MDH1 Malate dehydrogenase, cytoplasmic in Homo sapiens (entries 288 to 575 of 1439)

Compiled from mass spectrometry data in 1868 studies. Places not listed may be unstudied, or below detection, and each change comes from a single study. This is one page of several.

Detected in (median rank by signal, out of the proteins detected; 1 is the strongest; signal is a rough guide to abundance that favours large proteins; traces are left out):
- ChiPS4 cells: rank 170 of 3900 (1 study)
- left atrial appendage: rank 130 of 2200 (1 study)
- induced regulatory T cells: rank 170 of 3500 (1 study)
- liver endothelial cells: rank 260 of 8400 (1 study)
- K562 cells: rank 220 of 5900 (23 studies, middle half 170 to 310)
- aortic valve: rank 180 of 3800 (1 study)
- granulosa cells: rank 180 of 4000 (4 studies, 68 to 440)
- blood: rank 88 of 950 (3 studies, 72 to 190)
- U251 cells: rank 210 of 5400 (3 studies, 110 to 290)
- muscle-tendon tissue: rank 160 of 3000 (1 study)
- intrahepatic cholangiocarcinoma cell lines: rank 150 of 2700 (1 study)
- kidney endothelial cells: rank 260 of 8500 (1 study)
- dental pulp stem cells: rank 190 of 4400 (1 study)
- peripheral blood mononuclear cells: rank 220 of 5900 (5 studies, 91 to 350)
- HEK293 cells: rank 210 of 5300 (54 studies, middle half 130 to 330)
- MFM223 and MDA-MB-231 cells: rank 240 of 6900 (1 study)
- bone marrow: rank 180 of 3800 (2 studies, 170 to 190)
- UMRC-2 cells: rank 140 of 2400 (1 study)
- HSB-2 cells: rank 170 of 3300 (1 study)
- high-grade glioma: rank 170 of 3500 (2 studies, 100 to 240)
- T2 cells: rank 200 of 4700 (1 study)
- pancreatic β-like cell spheroids: rank 140 of 2400 (1 study)
- renal proximal tubular epithelial cells (Homo sapiens with BK polyomavirus): rank 250 of 7500 (1 study)
- colorectal cancer organoids: rank 200 of 4600 (4 studies, 110 to 270)
- urothelial cells: rank 250 of 7500 (1 study)
- peripheral blood leukemia cells: rank 220 of 5600 (3 studies, 190 to 350)
- urothelial cells (Homo sapiens with BK polyomavirus): rank 250 of 7500 (1 study)
- cardiac fibroblasts: rank 160 of 3200 (2 studies, 65 to 260)
- SW480 cells: rank 240 of 6500 (9 studies, middle half 200 to 370)
- mesangial cells: rank 240 of 6800 (1 study)
- cortical neurons: rank 140 of 2200 (1 study)
- 92-1 cells: rank 160 of 2900 (1 study)
- renal proximal tubular epithelial cells: rank 260 of 7500 (1 study)
- A375 cells: rank 220 of 5600 (16 studies, middle half 170 to 400)
- BEAS-2B cells: rank 150 of 2500 (3 studies, 130 to 190)
- enteroids: rank 240 of 6300 (1 study)
- lung endothelial cells: rank 270 of 8500 (1 study)
- tumor interstitial fluid: rank 110 of 1400 (2 studies, 49 to 170)
- OE19 cells: rank 170 of 3200 (1 study)
- jejunal enterocytes: rank 230 of 6200 (1 study)
- glioblastoma: rank 170 of 3400 (8 studies, middle half 91 to 290)
- Caco-2 cells: rank 200 of 4500 (7 studies, 37 to 680)
- articular cartilage: rank 180 of 3800 (2 studies, 160 to 210)
- brain endothelial cells: rank 280 of 8500 (1 study)
- Jurkat cells: rank 210 of 5000 (20 studies, middle half 150 to 370)
- colorectal adenoma: rank 220 of 5200 (2 studies, 210 to 220)
- Huh-7 Lunet cells: rank 160 of 2700 (1 study)
- SK-N-BE(2) cells: rank 240 of 6600 (2 studies, 160 to 330)
- air-liquid interface bronchial epithelial cultures (Homo sapiens with Rhinovirus C): rank 130 of 1900 (1 study)
- neural retina: rank 86 of 810 (1 study)
- OECM-1 cells: rank 250 of 6700 (1 study)
- pelvis: rank 220 of 5400 (1 study)
- thyroid: rank 130 of 1900 (3 studies, 100 to 140)
- SCC61 cells: rank 180 of 3300 (1 study)
- P12-ICHIKAWA cells: rank 180 of 3300 (1 study)
- lymph node: rank 140 of 2000 (1 study)
- dermal fibroblasts: rank 220 of 5300 (10 studies, middle half 120 to 390)
- AsPC-1 cells: rank 190 of 4000 (3 studies, 160 to 300)
- SKOV3-IP1 cells: rank 240 of 6300 (1 study)
- colon cancer cells: rank 240 of 6100 (1 study)
- olfactory neuroepithelial cells: rank 170 of 2900 (1 study)
- peripheral blood leukocytes: rank 200 of 4100 (1 study)
- KG-1a cells: rank 240 of 6000 (1 study)
- HepAD38 cells: rank 200 of 4400 (1 study)
- blood outgrowth endothelial cells: rank 280 of 8300 (1 study)
- NIH:OVCAR-3 cells: rank 220 of 4900 (1 study)
- A549 cells (Homo sapiens with Influenza B virus): rank 230 of 5300 (1 study)
- AGS cells: rank 230 of 5300 (3 studies, 180 to 350)
- SK-HEP-1 cells: rank 190 of 3600 (1 study)
- monocytes: rank 170 of 2900 (4 studies, 120 to 240)
- iPSC-derived myoblasts: rank 240 of 5700 (1 study)
- meninges: rank 160 of 2800 (2 studies, 85 to 240)
- macrophages: rank 190 of 3600 (2 studies, 180 to 200)
- RPMI-8226 cells: rank 220 of 4900 (3 studies, 130 to 430)
- PEER cells: rank 180 of 3400 (1 study)
- HCT116 cells: rank 220 of 5100 (34 studies, middle half 190 to 350)
- adipocytes: rank 190 of 3700 (2 studies, 67 to 320)
- IGROV1 cells: rank 230 of 5200 (1 study)
- HLE-B3 cells: rank 220 of 4600 (1 study)
- ovarian clear cell carcinoma cells: rank 250 of 6100 (1 study)
- EOL-1 cells: rank 240 of 5900 (1 study)
- HUVEC-CS cells: rank 240 of 5900 (1 study)
- HEK293T cells: rank 220 of 4700 (50 studies, middle half 150 to 360)
- MOLM-13 cells: rank 220 of 4800 (4 studies, 110 to 970)
- SW48 cells: rank 180 of 3400 (1 study)
- BE(2)-C cells: rank 240 of 5400 (2 studies, 170 to 300)
- cardiac endothelial cells: rank 290 of 8400 (1 study)
- MRC-5 cells (Homo sapiens with Simian adenovirus Y25 with Severe acute respiratory syndrome coronavirus 2): rank 250 of 5900 (1 study)
- SET-2 cells: rank 250 of 5900 (1 study)
- LGG275 astrocytoma cells: rank 230 of 5300 (1 study)
- cultured cancer cells: rank 290 of 8300 (1 study)
- A673 cells: rank 250 of 5900 (2 studies, 220 to 270)
- medulloblastoma tumor: rank 290 of 8300 (1 study)
- VL-17A cells: rank 250 of 6100 (1 study)
- CCRF-CEM cells: rank 200 of 3600 (1 study)
- Hs68 cells: rank 110 of 1200 (1 study)
- cancer cell lines: rank 270 of 6900 (2 studies, 180 to 370)
- pancreatic tumor: rank 230 of 5100 (4 studies, 71 to 270)
- UPMD2 cells: rank 180 of 3200 (1 study)
- colorectal tumor: rank 210 of 4000 (5 studies, 140 to 540)
- lentoid bodies: rank 310 of 8700 (1 study)
- osteoblasts: rank 280 of 7100 (1 study)
- kidney: rank 170 of 2700 (10 studies, middle half 140 to 210)
- circulating osteoprogenitor cells: rank 180 of 2900 (1 study)
- Huh7 cells (Homo sapiens with Severe acute respiratory syndrome coronavirus 2): rank 250 of 5900 (2 studies, 210 to 300)
- Calu-3 cells: rank 280 of 7400 (2 studies, 97 to 470)
- nasal secretions: rank 120 of 1400 (1 study)
- MIA PaCa-2 cells: rank 240 of 5100 (13 studies, middle half 180 to 250)
- kidney tubular epithelial cells: rank 320 of 9200 (1 study)
- vertebra: rank 250 of 5700 (1 study)
- pancreatic ductal adenocarcinoma xenograft (Homo sapiens with Mus musculus): rank 180 of 2800 (1 study)
- cortical organoids: rank 230 of 4800 (5 studies, 110 to 610)
- Caco-2 cells (Homo sapiens with Severe acute respiratory syndrome coronavirus 2): rank 240 of 5100 (4 studies, 99 to 340)
- LNCaP cells: rank 230 of 5000 (8 studies, middle half 160 to 390)
- osteosarcoma cells: rank 280 of 7100 (1 study)
- bone marrow leukemic blasts: rank 160 of 2200 (1 study)
- KCNR cells: rank 310 of 8700 (1 study)
- SUP-T1 cells: rank 170 of 2700 (2 studies, 150 to 200)
- THP-1 cells (Homo sapiens with Semliki Forest virus): rank 230 of 4900 (1 study)
- MOLT-16 cells: rank 190 of 3400 (1 study)
- Flp-In 293 cells: rank 290 of 7700 (1 study)
- A549 cells (Homo sapiens with Severe acute respiratory syndrome coronavirus 2): rank 210 of 4100 (4 studies, 160 to 290)
- JeKo-1 cells: rank 250 of 5500 (1 study)
- neural progenitor cells: rank 210 of 4000 (6 studies, 130 to 1000)
- A431/CCKBR cells: rank 200 of 3500 (1 study)
- SK-N-SH cells (Homo sapiens with Severe acute respiratory syndrome coronavirus 2): rank 230 of 4600 (1 study)
- RD cells: rank 300 of 7700 (2 studies, 210 to 390)
- OKF6/TERT1 cells: rank 220 of 4100 (1 study)
- pericytes: rank 280 of 6500 (1 study)
- HPB-ALL cells: rank 200 of 3200 (1 study)
- HPAF-II cells: rank 180 of 2700 (3 studies, 170 to 400)
- BT12 cells: rank 170 of 2400 (1 study)
- testicular peritubular cells: rank 170 of 2600 (2 studies, 130 to 220)
- patient-derived glioblastoma cells: rank 220 of 4100 (1 study)
- skeletal muscle myotubes: rank 200 of 3400 (2 studies, 57 to 350)
- BT40 cells: rank 240 of 4600 (1 study)
- liver microtissues: rank 130 of 1300 (1 study)
- KM12 cells: rank 260 of 5500 (2 studies, 160 to 360)
- MOLT-4 cells: rank 260 of 5600 (2 studies, 190 to 330)
- CFPAC-1 cells: rank 160 of 2200 (2 studies, 160 to 170)
- stratum corneum: rank 210 of 3500 (1 study)
- Huh7 cells: rank 290 of 6900 (13 studies, middle half 240 to 370)
- N/TERT keratinocytes: rank 240 of 4700 (1 study)
- podocytes: rank 180 of 2700 (2 studies, 160 to 200)
- blood neutrophils: rank 210 of 3500 (10 studies, middle half 130 to 260)
- frontal lobe: rank 190 of 3000 (1 study)
- HMEC-1 cells: rank 200 of 3300 (1 study)
- thymus: rank 200 of 3100 (1 study)
- MDA-MB-436 cells: rank 140 of 1600 (1 study)
- skin organoid epidermis: rank 300 of 7100 (1 study)
- jejunal mucosa: rank 290 of 6400 (1 study)
- NCI-H1975 cells: rank 270 of 5500 (2 studies, 240 to 290)
- T-REx-293 cells: rank 300 of 7100 (2 studies, 200 to 400)
- HGEK-16 gingival keratinocytes (Homo sapiens with Aggregatibacter aphrophilus): rank 210 of 3300 (1 study)
- H226 cells: rank 200 of 3100 (1 study)
- fibroblasts (Homo sapiens with human cytomegalovirus): rank 290 of 6600 (1 study)
- thrombus: rank 150 of 1800 (2 studies, 94 to 210)
- PNT1A cells: rank 260 of 5300 (1 study)
- kidney tubulointerstitium: rank 300 of 6800 (1 study)
- pancreatic stellate cells: rank 190 of 2600 (2 studies, 160 to 210)
- Ewing sarcoma xenograft tumors (Homo sapiens with Mus musculus): rank 270 of 5600 (1 study)
- mammary epithelial and breast cancer cell lines: rank 240 of 4300 (1 study)
- A549 cells (Homo sapiens with Simian adenovirus Y25 with Severe acute respiratory syndrome coronavirus 2): rank 290 of 6400 (1 study)
- HL-60 cells: rank 250 of 4600 (6 studies, 85 to 2200)
- semen: rank 130 of 1300 (2 studies, 110 to 150)
- Hep3B2.1-7 cells: rank 300 of 6600 (1 study)
- femoral artery: rank 220 of 3600 (1 study)
- ALL-SIL cells: rank 210 of 3300 (1 study)
- MCF7 cells: rank 240 of 4200 (37 studies, middle half 180 to 300)
- U2OS cells: rank 260 of 4800 (20 studies, middle half 180 to 430)
- thyroid gland: rank 230 of 4000 (3 studies, 190 to 280)
- KARPAS-45 cells: rank 220 of 3400 (1 study)
- RS4;11 cells: rank 280 of 5800 (1 study)
- HAP1 cells: rank 310 of 7000 (12 studies, middle half 200 to 340)
- AML cells: rank 280 of 5800 (4 studies, 160 to 860)
- infrarenal aorta: rank 180 of 2300 (1 study)
- 1321N1 cells: rank 390 of 11000 (1 study)
- tear fluid and conjunctival cells: rank 120 of 1100 (1 study)
- HUVEC: rank 290 of 6000 (7 studies, 230 to 650)
- LS174T cells: rank 260 of 4700 (2 studies, 210 to 310)
- cerebellar cortex: rank 130 of 1100 (2 studies, 43 to 210)
- NBL-S cells: rank 240 of 3900 (1 study)
- OMM2.3 cells: rank 220 of 3300 (1 study)
- bone marrow stromal cells: rank 200 of 2800 (2 studies, 190 to 220)
- NUGC cells: rank 180 of 2200 (1 study)
- Huh7 cells (Homo sapiens with SARS coronavirus): rank 300 of 6500 (1 study)
- coronary artery smooth muscle cells: rank 230 of 3600 (2 studies, 190 to 280)
- T24 cells: rank 250 of 4400 (4 studies, 180 to 360)
- umbilical cord blood: rank 180 of 2200 (1 study)
- MDA-MB-415 cells: rank 240 of 4000 (1 study)
- kidney organoids: rank 240 of 3800 (2 studies, 120 to 360)
- gastric cancer cell lines: rank 340 of 7500 (1 study)
- AC16 cells (Homo sapiens with Severe acute respiratory syndrome coronavirus 2): rank 260 of 4400 (1 study)
- iPSC-derived astrocytes: rank 320 of 6800 (4 studies, 78 to 820)
- JSQ-3 cells: rank 220 of 3300 (1 study)
- HT-1080 cells: rank 280 of 5000 (5 studies, 240 to 360)
- NCI-H23 cells: rank 290 of 5400 (2 studies, 150 to 420)
- brainstem organoids: rank 210 of 3000 (1 study)
- A431 cells: rank 310 of 6200 (4 studies, 180 to 780)
- astrocytes: rank 250 of 4000 (3 studies, 150 to 400)
- IMR-90 cells: rank 340 of 7500 (1 study)
- NCI-H1568 cells: rank 330 of 7200 (1 study)
- HCC38 cells: rank 120 of 960 (1 study)
- pluripotent stem cell-derived neurons: rank 250 of 4100 (1 study)
- SGBS preadipocytes: rank 200 of 2600 (1 study)
- PC-3 and PC-3M cells: rank 200 of 2600 (1 study)
- brain parenchyma: rank 94 of 570 (1 study)
- UT-7 cells: rank 300 of 5900 (1 study)
- colon mucosa: rank 240 of 3700 (4 studies, 170 to 370)
- HFFF2 cells: rank 320 of 6700 (1 study)
- tonsil: rank 240 of 3600 (2 studies, 120 to 360)
- hCMEC/D3 cells: rank 300 of 5500 (2 studies, 170 to 420)
- aortic endothelial cells: rank 310 of 6100 (2 studies, 280 to 350)
- HK-2 cells (Homo sapiens with Severe acute respiratory syndrome coronavirus 2): rank 260 of 4300 (1 study)
- pancreatic tumor epithelium: rank 230 of 3200 (1 study)
- CD4+ CAR-T cells: rank 290 of 5100 (1 study)
- platelets: rank 220 of 3100 (7 studies, 72 to 390)
- PL45 cells: rank 200 of 2500 (1 study)
- adrenal medulla: rank 200 of 2400 (1 study)
- SNU-C5 cells (Homo sapiens with Escherichia coli): rank 390 of 9100 (1 study)
- U-87 MG cells: rank 290 of 5200 (4 studies, 130 to 610)
- liver: rank 280 of 4700 (21 studies, middle half 170 to 400)
- monocyte-derived macrophages: rank 240 of 3400 (11 studies, middle half 130 to 250)
- HPNE cells: rank 290 of 4900 (1 study)
- OVCAR-8 cells: rank 320 of 6000 (3 studies, 230 to 580)
- SNU-C5 cells: rank 370 of 8000 (1 study)
- testis: rank 260 of 3900 (2 studies, 160 to 350)
- meningioma: rank 140 of 1100 (3 studies, 130 to 360)
- colon organoids: rank 240 of 3300 (3 studies, 110 to 360)
- kidney tubules: rank 290 of 5000 (1 study)
- NCI-H838 cells: rank 230 of 3100 (1 study)
- pancreatic cancer cell lines: rank 250 of 3500 (1 study)
- dermal microvascular endothelial cells: rank 340 of 6700 (2 studies, 130 to 550)
- SNU-475 cells: rank 130 of 1000 (1 study)
- HBEC3-KT cells: rank 280 of 4600 (1 study)
- prostate: rank 210 of 2500 (5 studies, 62 to 250)
- OCI-Ly1 cells: rank 370 of 7900 (1 study)
- pericytes (Homo sapiens with Human immunodeficiency virus 1 with Severe acute respiratory syndrome coronavirus 2): rank 340 of 6500 (1 study)
- skin fibroblasts: rank 270 of 4100 (9 studies, middle half 230 to 300)
- Capan-2 cells: rank 210 of 2400 (3 studies, 170 to 250)
- RERF-LC-KJ cells: rank 240 of 3300 (1 study)
- KG-1 cells: rank 330 of 6000 (1 study)
- HPAC cells: rank 210 of 2400 (3 studies, 200 to 500)
- SW620 cells: rank 300 of 5000 (6 studies, 140 to 310)
- colon: rank 280 of 4300 (9 studies, middle half 110 to 320)
- NALM-6 cells: rank 380 of 8100 (1 study)
- RCC4 cells: rank 340 of 6300 (1 study)
- HaCaT cells (Homo sapiens with Human alphaherpesvirus 1): rank 320 of 5800 (1 study)
- CHLA-266 cells: rank 220 of 2700 (1 study)
- BJ-5ta cells: rank 340 of 6400 (1 study)
- uterine fluid: rank 210 of 2400 (1 study)
- MAST109 cells: rank 400 of 8700 (1 study)
- monocytes (Homo sapiens with Zika virus): rank 230 of 2800 (1 study)
- epithelial cells: rank 230 of 2900 (1 study)
- A549-ACE2 cells (Homo sapiens with Severe acute respiratory syndrome coronavirus 2): rank 320 of 5700 (3 studies, 84 to 400)
- T47D cells: rank 280 of 4300 (8 studies, middle half 230 to 380)
- cortical plate: rank 220 of 2600 (1 study)
- transplanted colon organoids: rank 290 of 4700 (1 study)
- ES-2 cells: rank 300 of 4800 (1 study)
- keratinocytes: rank 280 of 4100 (6 studies, 88 to 700)
- iPSC-derived neural cells: rank 390 of 8300 (1 study)
- neural stem cell spheroids: rank 220 of 2600 (1 study)
- SK-N-BE(2)-C cells: rank 300 of 4700 (1 study)
- JHOC-5 cells: rank 360 of 6900 (2 studies, 270 to 450)
- neutrophils: rank 240 of 2900 (5 studies, 110 to 400)
- ocular surface: rank 180 of 1600 (1 study)
- oral squamous cell carcinoma tissue: rank 180 of 1700 (1 study)
- HMC3 cells: rank 400 of 8100 (2 studies, 76 to 720)
- NB1 cells: rank 400 of 8300 (2 studies, 120 to 680)
- RKO cells: rank 320 of 5200 (9 studies, middle half 270 to 420)
- A549-ACE2 cells: rank 330 of 5700 (3 studies, 92 to 380)
- BJ fibroblasts: rank 220 of 2500 (1 study)
- SiHa cells: rank 170 of 1400 (1 study)
- Hs 766T cells: rank 220 of 2400 (2 studies, 200 to 230)
- activated CD4+ T cells: rank 260 of 3400 (1 study)
- brain capillary: rank 89 of 390 (1 study)
- OCI cells: rank 240 of 2900 (1 study)
- brain microvascular endothelial cells: rank 310 of 4900 (5 studies, 260 to 380)
- SUM159PT cells: rank 340 of 5600 (6 studies, 76 to 560)
- SW1990 cells: rank 380 of 7000 (1 study)
- placenta: rank 180 of 1600 (3 studies, 120 to 180)
- ARPE-19 cells: rank 370 of 6600 (2 studies, 110 to 630)
- sweat: rank 140 of 920 (2 studies)
- GP2d cells: rank 360 of 6200 (1 study)
- myotubes: rank 230 of 2500 (3 studies, 120 to 240)
- peripheral blood AML blasts: rank 340 of 5500 (1 study)
- HGEK-16 gingival keratinocytes (Homo sapiens with Aggregatibacter actinomycetemcomitans): rank 260 of 3300 (1 study)
- SCC13 cells: rank 300 of 4400 (1 study)